# Mucin-domain glycoproteins captured by inactive StcE from human Capan-2 pancreatic cancer cell lysate (rows 1–233 of 935)

StcE is a bacterial protease that cuts within mucin domains, which are stretches of protein densely decorated with O-linked glycans. A point mutant with no catalytic activity (E447D) still binds these domains, so beads carrying it can pull mucin-domain glycoproteins out of a complex mixture. Lysate from Capan-2 pancreatic adenocarcinoma cells was passed over such beads, and the bound proteins were compared with the unenriched lysate.

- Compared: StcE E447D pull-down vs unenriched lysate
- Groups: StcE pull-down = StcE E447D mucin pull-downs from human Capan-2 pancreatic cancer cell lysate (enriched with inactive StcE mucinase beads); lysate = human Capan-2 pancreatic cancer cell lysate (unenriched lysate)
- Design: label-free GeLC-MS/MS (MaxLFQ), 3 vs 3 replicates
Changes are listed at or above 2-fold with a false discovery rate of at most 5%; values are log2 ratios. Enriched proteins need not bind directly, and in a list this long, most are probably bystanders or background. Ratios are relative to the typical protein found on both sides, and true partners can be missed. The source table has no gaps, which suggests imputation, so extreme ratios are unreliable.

Of 4007 proteins tested, 935 were enriched.

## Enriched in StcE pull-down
- MANSC1 (MANSC domain-containing protein 1): +14.3, 3/3 agree
- KCT2 (Keratinocyte-associated transmembrane protein 2): +14.0, 3/3 agree
- LYPD3 (Ly6/PLAUR domain-containing protein 3): +12.9, 3/3 agree
- MUC13 (Mucin-13): +12.8, 3/3 agree
- TNFRSF21 (Tumor necrosis factor receptor superfamily member 21): +12.8, 3/3 agree
- LTBP3 (Latent-transforming growth factor beta-binding protein 3): +12.6, 3/3 agree
- TMEM123 (Porimin): +12.2, 3/3 agree
- SEZ6L2 (Seizure 6-like protein 2): +12.2, 3/3 agree
- CD55 (Complement decay-accelerating factor): +12.1, 3/3 agree
- PLXNB1 (Plexin-B1): +12.1, 3/3 agree
- KIAA0319L (Dyslexia-associated protein KIAA0319-like protein): +12.0, 3/3 agree
- PTPRA (Receptor-type tyrosine-protein phosphatase alpha): +12.0, 3/3 agree
- EFNB2 (Ephrin-B2): +12.0, 3/3 agree
- LGALS9/LGALS9C/LGALS9B (Galectin-9): +11.9, 3/3 agree
- VWA1 (von Willebrand factor A domain-containing protein 1): +11.9, 3/3 agree
- ADGRF1 (Adhesion G-protein coupled receptor F1): +11.8, 3/3 agree
- DAG1 (Dystroglycan 1): +11.7, 3/3 agree
- LGALS8 (Galectin-8): +11.6, 3/3 agree
- MYRF (Myelin regulatory factor): +11.6, 3/3 agree
- IGFBP6 (Insulin-like growth factor-binding protein 6): +11.6, 3/3 agree
- CD44 (CD44 antigen): +11.5, 3/3 agree
- MEGF9 (Multiple epidermal growth factor-like domains protein 9): +11.3, 3/3 agree
- VASN (Vasorin): +11.2, 3/3 agree
- SIGLEC9 (Sialic acid-binding Ig-like lectin 9): +11.2, 3/3 agree
- LDLR (Low-density lipoprotein receptor): +11.1, 3/3 agree
- LRP8 (Low-density lipoprotein receptor-related protein 8): +11.1, 3/3 agree
- PODXL (Podocalyxin): +11.0, 3/3 agree
- ACTBL2 (Beta-actin-like protein 2): +11.0, 3/3 agree
- NEO1 (Neogenin): +10.9, 3/3 agree
- GALNT5 (Polypeptide N-acetylgalactosaminyltransferase 5): +10.8, 3/3 agree
- OFD1 (Centriole and centriolar satellite protein OFD1): +10.8, 3/3 agree
- MUC20 (Mucin-20): +10.8, 3/3 agree
- DMBT1 (Scavenger receptor cysteine-rich domain-containing protein DMBT1): +10.8, 3/3 agree
- DKK1 (Dickkopf-related protein 1): +10.4, 3/3 agree
- GET4 (Golgi to ER traffic protein 4 homolog): +10.4, 3/3 agree
- CADM1 (Cell adhesion molecule 1): +10.1, 3/3 agree
- MUC4 (Mucin-4): +10.1, 3/3 agree
- LAMA4 (Laminin subunit alpha-4): +10.0, 3/3 agree
- SLC39A10 (Zinc transporter ZIP10): +9.9, 3/3 agree
- CD46 (Membrane cofactor protein): +9.9, 3/3 agree
- TINAGL1 (Tubulointerstitial nephritis antigen-like): +9.6, 3/3 agree
- FLRT3 (Leucine-rich repeat transmembrane protein FLRT3): +9.6, 3/3 agree
- MUC5AC (Mucin-5AC): +9.5, 3/3 agree
- PLXDC2 (Plexin domain-containing protein 2): +9.5, 3/3 agree
- IL15RA (Interleukin-15 receptor subunit alpha): +9.3, 3/3 agree
- MYL6B (Myosin light chain 6B): +9.2, 3/3 agree
- MFSD6 (Major facilitator superfamily domain-containing protein 6): +8.9, 3/3 agree
- GHDC (GH3 domain-containing protein): +8.8, 3/3 agree
- FBXW5 (F-box/WD repeat-containing protein 5): +8.8, 3/3 agree
- AGRN (Agrin): +8.7, 3/3 agree
- LOXL4 (Lysyl oxidase homolog 4): +8.7, 3/3 agree
- MYH10 (Myosin-10): +8.6, 3/3 agree
- MUC1 (Mucin-1): +8.4, 3/3 agree
- TPM1 (Tropomyosin alpha-1 chain): +8.4, 3/3 agree
- KITLG (Kit ligand): +8.4, 3/3 agree
- PYGM (Glycogen phosphorylase, muscle form): +8.3, 3/3 agree
- LAMA5 (Laminin subunit alpha-5): +8.2, 3/3 agree
- SDC1 (Syndecan-1): +8.1, 3/3 agree
- CPD (Carboxypeptidase D): +8.1, 3/3 agree
- CYSRT1 (Cysteine-rich tail protein 1): +7.9, 3/3 agree
- APP (Amyloid-beta precursor protein): +7.9, 3/3 agree
- NXF1 (Nuclear RNA export factor 1): +7.8, 3/3 agree
- ACTB (Actin, cytoplasmic 1): +7.6, 3/3 agree
- NID1 (Nidogen-1): +7.6, 3/3 agree
- MUC16 (Mucin-16): +7.5, 3/3 agree
- HSPG2 (Basement membrane-specific heparan sulfate proteoglycan core protein): +7.5, 3/3 agree
- TMOD3 (Tropomodulin-3): +7.0, 3/3 agree
- GGA2 (ADP-ribosylation factor-binding protein GGA2): +6.9, 3/3 agree
- PRUNE1 (Exopolyphosphatase PRUNE1): +6.8, 3/3 agree
- MYO1D (Unconventional myosin-Id): +6.8, 3/3 agree
- GALNT10 (Polypeptide N-acetylgalactosaminyltransferase 10): +6.8, 3/3 agree
- MYH9 (Myosin-9): +6.6, 3/3 agree
- RIOX2 (Ribosomal oxygenase 2): +6.5, 3/3 agree
- PYCR3 (Pyrroline-5-carboxylate reductase 3): +6.5, 3/3 agree
- GSN (Gelsolin): +6.5, 3/3 agree
- RBFA (Putative ribosome-binding factor A, mitochondrial): +6.5, 3/3 agree
- LAMC1 (Laminin subunit gamma-1): +6.4, 3/3 agree
- USP28 (Ubiquitin carboxyl-terminal hydrolase 28): +6.4, 3/3 agree
- YES1 (Tyrosine-protein kinase Yes): +6.4, 3/3 agree
- ORMDL3 (ORM1-like protein 3): +6.1, 3/3 agree
- COQ8B (Atypical kinase COQ8B, mitochondrial): +6.1, 3/3 agree
- VIM (Vimentin): +6.0, 3/3 agree
- CSPG4 (Chondroitin sulfate proteoglycan 4): +5.9, 3/3 agree
- ARPC4 (Actin-related protein 2/3 complex subunit 4): +5.9, 3/3 agree
- ARPC5L (Actin-related protein 2/3 complex subunit 5-like protein): +5.9, 3/3 agree
- SFXN4 (Sideroflexin-4): +5.9, 3/3 agree
- STOM (Stomatin): +5.9, 3/3 agree
- UQCC1 (Ubiquinol-cytochrome c reductase complex assembly factor 1): +5.8, 3/3 agree
- LAMB1 (Laminin subunit beta-1): +5.8, 3/3 agree
- NRP2 (Neuropilin-2): +5.8, 3/3 agree
- YIPF2 (Protein YIPF2): +5.8, 3/3 agree
- DDX17 (Probable ATP-dependent RNA helicase DDX17): +5.8, 3/3 agree
- MYO6 (Unconventional myosin-VI): +5.7, 3/3 agree
- SLC9A1 (Sodium/hydrogen exchanger 1): +5.7, 3/3 agree
- VPS33A (Vacuolar protein sorting-associated protein 33A): +5.7, 3/3 agree
- ACTR3 (Actin-related protein 3): +5.7, 3/3 agree
- KIF2C/KIF2B (Kinesin-like protein KIF2C): +5.6, 3/3 agree
- THUMPD3 (tRNA (guanine(6)-N(2))-methyltransferase THUMP3): +5.6, 3/3 agree
- SPAST (Spastin): +5.6, 3/3 agree
- ACTG1 (Actin, cytoplasmic 2): +5.6, 3/3 agree
- MMP14 (Matrix metalloproteinase-14): +5.6, 3/3 agree
- MYL6 (Myosin light polypeptide 6): +5.6, 3/3 agree
- CMTM7 (CKLF-like MARVEL transmembrane domain-containing protein 7): +5.5, 3/3 agree
- POLA2 (DNA polymerase alpha subunit B): +5.4, 3/3 agree
- ACTR2 (Actin-related protein 2): +5.4, 3/3 agree
- ELOVL1 (Very long chain fatty acid elongase 1): +5.4, 3/3 agree
- AKAP17A (A-kinase anchor protein 17A): +5.4, 3/3 agree
- B3GNT3 (N-acetyllactosaminide beta-1,3-N-acetylglucosaminyltransferase 3): +5.4, 3/3 agree
- SMYD5 (Protein-lysine N-trimethyltransferase SMYD5): +5.3, 3/3 agree
- CLN6 (Ceroid-lipofuscinosis neuronal protein 6): +5.3, 3/3 agree
- PCMT1 (Protein-L-isoaspartate(D-aspartate) O-methyltransferase): +5.3, 3/3 agree
- RPL34 (Large ribosomal subunit protein eL34): +5.2, 3/3 agree
- THEM6 (Protein THEM6): +5.2, 3/3 agree
- TIMM17A (Mitochondrial import inner membrane translocase subunit Tim17-A): +5.1, 3/3 agree
- RRS1 (Ribosome biogenesis regulatory protein homolog): +5.1, 3/3 agree
- ASCC2 (Activating signal cointegrator 1 complex subunit 2): +5.1, 3/3 agree
- SAAL1 (Protein SAAL1): +5.1, 3/3 agree
- CHST6/CHST5 (Carbohydrate sulfotransferase 6): +5.1, 3/3 agree
- SNX8 (Sorting nexin-8): +5.1, 3/3 agree
- KRT18 (Keratin, type I cytoskeletal 18): +5.0, 3/3 agree
- GNPDA2 (Glucosamine-6-phosphate deaminase 2): +5.0, 3/3 agree
- RBM7 (RNA-binding protein 7): +5.0, 3/3 agree
- ECSIT (Evolutionarily conserved signaling intermediate in Toll pathway, mitochondrial): +5.0, 3/3 agree
- ARPC5 (Actin-related protein 2/3 complex subunit 5): +5.0, 3/3 agree
- UGT1A10/UGT1A8/UGT1A7/… (UDP-glucuronosyltransferase 1A10): +5.0, 3/3 agree
- H2BC26 (Histone H2B type 3-B): +4.9, 3/3 agree
- LAMC2 (Laminin subunit gamma-2): +4.9, 3/3 agree
- ARMC8 (Armadillo repeat-containing protein 8): +4.9, 3/3 agree
- RMDN3 (Regulator of microtubule dynamics protein 3): +4.9, 3/3 agree
- KIAA2013 (Uncharacterized protein KIAA2013): +4.9, 3/3 agree
- IKBIP (Inhibitor of nuclear factor kappa-B kinase-interacting protein): +4.9, 3/3 agree
- PPFIBP2 (Liprin-beta-2): +4.8, 3/3 agree
- JAGN1 (Protein jagunal homolog 1): +4.8, 3/3 agree
- MORF4L2 (Mortality factor 4-like protein 2): +4.8, 3/3 agree
- LGALS3 (Galectin-3): +4.8, 3/3 agree
- SPAG1 (Sperm-associated antigen 1): +4.8, 3/3 agree
- SRC (Proto-oncogene tyrosine-protein kinase Src): +4.8, 3/3 agree
- TPM3 (Tropomyosin alpha-3 chain): +4.8, 3/3 agree
- SCAF8 (SR-related and CTD-associated factor 8): +4.8, 3/3 agree
- ARPC2 (Actin-related protein 2/3 complex subunit 2): +4.7, 3/3 agree
- SNAP29 (Synaptosomal-associated protein 29): +4.7, 3/3 agree
- MUC5B (Mucin-5B): +4.7, 3/3 agree
- DUS2 (tRNA-dihydrouridine(20) synthase [NAD(P)+]-like): +4.7, 3/3 agree
- GNAI1 (Guanine nucleotide-binding protein G(i) subunit alpha-1): +4.7, 3/3 agree
- RPL26 (Large ribosomal subunit protein uL24): +4.7, 3/3 agree
- CLPB (Mitochondrial disaggregase): +4.7, 3/3 agree
- EEF1AKMT2 (EEF1A lysine methyltransferase 2): +4.7, 3/3 agree
- TGFB2 (Transforming growth factor beta-2 proprotein): +4.7, 3/3 agree
- CMTM6 (CKLF-like MARVEL transmembrane domain-containing protein 6): +4.7, 3/3 agree
- NAF1 (H/ACA ribonucleoprotein complex non-core subunit NAF1): +4.7, 3/3 agree
- ERLIN1 (Erlin-1): +4.6, 3/3 agree
- ARPC1A (Actin-related protein 2/3 complex subunit 1A): +4.6, 3/3 agree
- LRP1 (Prolow-density lipoprotein receptor-related protein 1): +4.6, 3/3 agree
- CAPZB (F-actin-capping protein subunit beta): +4.6, 3/3 agree
- NAT14 (Probable N-acetyltransferase 14): +4.6, 3/3 agree
- TOR4A (Torsin-4A): +4.6, 3/3 agree
- AGPAT1 (1-acyl-sn-glycerol-3-phosphate acyltransferase alpha): +4.6, 3/3 agree
- ORMDL1/ORMDL2 (ORM1-like protein 1): +4.6, 3/3 agree
- CNOT3 (CCR4-NOT transcription complex subunit 3): +4.5, 3/3 agree
- BSDC1 (BSD domain-containing protein 1): +4.5, 3/3 agree
- WDR37 (WD repeat-containing protein 37): +4.5, 3/3 agree
- MYADM (Myeloid-associated differentiation marker): +4.5, 3/3 agree
- BIRC5 (Baculoviral IAP repeat-containing protein 5): +4.5, 3/3 agree
- RPL8 (Large ribosomal subunit protein uL2): +4.5, 3/3 agree
- PRXL2C (Peroxiredoxin-like 2C): +4.4, 3/3 agree
- MAN1B1 (Endoplasmic reticulum mannosyl-oligosaccharide 1,2-alpha-mannosidase): +4.4, 3/3 agree
- CAPZA1 (F-actin-capping protein subunit alpha-1): +4.4, 3/3 agree
- BRAT1 (Integrator complex assembly factor BRAT1): +4.4, 3/3 agree
- RHOD (Rho-related GTP-binding protein RhoD): +4.4, 3/3 agree
- LRMDA (Leucine-rich melanocyte differentiation-associated protein): +4.4, 3/3 agree
- ARPC3 (Actin-related protein 2/3 complex subunit 3): +4.4, 3/3 agree
- MBNL1 (Muscleblind-like protein 1): +4.4, 3/3 agree
- NRP1 (Neuropilin-1): +4.4, 3/3 agree
- RPL28 (Large ribosomal subunit protein eL28): +4.4, 3/3 agree
- GATB (Glutamyl-tRNA(Gln) amidotransferase subunit B, mitochondrial): +4.4, 3/3 agree
- RAB5C (Ras-related protein Rab-5C): +4.3, 3/3 agree
- LAMA3 (Laminin subunit alpha-3): +4.3, 3/3 agree
- PLXNA1 (Plexin-A1): +4.3, 3/3 agree
- DNAL1 (Dynein axonemal light chain 1): +4.3, 3/3 agree
- CEP43 (Centrosomal protein 43): +4.3, 3/3 agree
- REXO4 (RNA exonuclease 4): +4.3, 3/3 agree
- CPNE2 (Copine-2): +4.3, 3/3 agree
- BPTF (Nucleosome-remodeling factor subunit BPTF): +4.3, 3/3 agree
- PI4KA (Phosphatidylinositol 4-kinase alpha): +4.3, 3/3 agree
- TVP23C/TVP23B (Golgi apparatus membrane protein TVP23 homolog C): +4.3, 3/3 agree
- CASP4 (Caspase-4): +4.3, 3/3 agree
- HNRNPR (Heterogeneous nuclear ribonucleoprotein R): +4.3, 3/3 agree
- PPM1B (Protein phosphatase 1B): +4.3, 3/3 agree
- TMEM41B (Transmembrane protein 41B): +4.2, 3/3 agree
- MBD3 (Methyl-CpG-binding domain protein 3): +4.2, 3/3 agree
- SULT1A1/SULT1A2 (Sulfotransferase 1A1): +4.2, 3/3 agree
- CAMLG (Guided entry of tail-anchored proteins factor CAMLG): +4.2, 3/3 agree
- DCTN5 (Dynactin subunit 5): +4.2, 3/3 agree
- SMAD1 (Mothers against decapentaplegic homolog 1): +4.2, 3/3 agree
- SLC25A22 (Mitochondrial glutamate carrier 1): +4.2, 3/3 agree
- PPM1F (Protein phosphatase 1F): +4.2, 3/3 agree
- ATAD3B (ATPase family AAA domain-containing protein 3B): +4.2, 3/3 agree
- GTPBP1 (GTP-binding protein 1): +4.2, 3/3 agree
- CTNNAL1 (Alpha-catulin): +4.2, 3/3 agree
- URB2 (Unhealthy ribosome biogenesis protein 2 homolog): +4.2, 3/3 agree
- MRPS5 (Small ribosomal subunit protein uS5m): +4.2, 3/3 agree
- CDC42EP5 (Cdc42 effector protein 5): +4.2, 3/3 agree
- SLC25A11 (Mitochondrial 2-oxoglutarate/malate carrier protein): +4.1, 3/3 agree
- CASP2 (Caspase-2): +4.1, 3/3 agree
- SDR39U1 (Epimerase family protein SDR39U1): +4.1, 3/3 agree
- HSPB1 (Heat shock protein beta-1): +4.1, 3/3 agree
- HEATR5A (HEAT repeat-containing protein 5A): +4.1, 3/3 agree
- RPL7 (Large ribosomal subunit protein uL30): +4.1, 3/3 agree
- HK1 (Hexokinase-1): +4.1, 3/3 agree
- LGALS1 (Galectin-1): +4.1, 3/3 agree
- LRRC58 (Leucine-rich repeat-containing protein 58): +4.1, 3/3 agree
- RNF170 (E3 ubiquitin-protein ligase RNF170): +4.1, 3/3 agree
- MYH14 (Myosin-14): +4.1, 3/3 agree
- LAMB2 (Laminin subunit beta-2): +4.1, 3/3 agree
- POLB (DNA polymerase beta): +4.1, 3/3 agree
- PRKACG (cAMP-dependent protein kinase catalytic subunit gamma): +4.1, 3/3 agree
- SELENOO (Protein adenylyltransferase SelO, mitochondrial): +4.1, 3/3 agree
- RPS24 (Small ribosomal subunit protein eS24): +4.1, 3/3 agree
- CAPZA2 (F-actin-capping protein subunit alpha-2): +4.1, 3/3 agree
- ISCA2 (Iron-sulfur cluster assembly 2 homolog, mitochondrial): +4.1, 3/3 agree
- SQSTM1 (Sequestosome-1): +4.1, 3/3 agree
- CAV1 (Caveolin-1): +4.1, 3/3 agree
- INTS14 (Integrator complex subunit 14): +4.1, 3/3 agree
- RNF5 (E3 ubiquitin-protein ligase RNF5): +4.1, 3/3 agree
- RPP30 (Ribonuclease P protein subunit p30): +4.0, 3/3 agree
- RPL27A (Large ribosomal subunit protein uL15): +4.0, 3/3 agree
- ABR (Active breakpoint cluster region-related protein): +4.0, 3/3 agree
- RPL18 (Large ribosomal subunit protein eL18): +4.0, 3/3 agree
- B4GALT3 (Beta-1,4-galactosyltransferase 3): +4.0, 3/3 agree
- ARPC1B (Actin-related protein 2/3 complex subunit 1B): +4.0, 3/3 agree
- DPM1 (Dolichol-phosphate mannosyltransferase subunit 1): +4.0, 3/3 agree
- BSPRY (B box and SPRY domain-containing protein): +4.0, 3/3 agree
- PHB1 (Prohibitin 1): +4.0, 3/3 agree

The proteins most enriched on the beads are mostly cell-surface or secreted glycoproteins with known or predicted mucin-like regions, among them MUC13, CD55, CD44, podocalyxin and dystroglycan. Proteins seen only in the bead eluate get extreme fold values, which reflect presence against absence in the input, not measured ratios. Ribosomal proteins also run somewhat higher on the beads, as is common for nonspecific binding in pull-downs.